# A0A0D9S814, ATPase inhibitor, mitochondrial in Chlorocebus sabaeus

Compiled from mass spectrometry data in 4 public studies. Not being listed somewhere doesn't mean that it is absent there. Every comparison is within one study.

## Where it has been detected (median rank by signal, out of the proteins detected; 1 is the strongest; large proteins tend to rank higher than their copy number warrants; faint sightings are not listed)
Vero E6 cells (Chlorocebus sabaeus with Severe acute respiratory syndrome coronavirus 2) | no. 350 of 4400 (3 studies, 270 to 1100)
Vero E6 cells | no. 860 of 5100 (2 studies, 640 to 1100)
COS-7 cells | no. 1700 of 7900 (1 study)